**LOC542379 – 4-hydroxy-tetrahydrodipicolinate synthase in Zea mays [A0A804R306]**

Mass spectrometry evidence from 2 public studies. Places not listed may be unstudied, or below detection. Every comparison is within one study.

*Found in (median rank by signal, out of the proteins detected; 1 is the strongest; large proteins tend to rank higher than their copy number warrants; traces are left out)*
• leaf	no. 990 of 1500 (1 study)
• root	no. 3400 of 5200 (1 study)

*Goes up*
• PEG osmotic stress vs control in tolerant line — leaves of popcorn maize seedlings of the osmotic-tolerant inbred line 1824-2 — 1.8x (n=3)
• PEG osmotic stress vs control in sensitive line — leaves of popcorn maize seedlings of the osmotic-sensitive inbred line 1877-3 — 1.6x (n=3)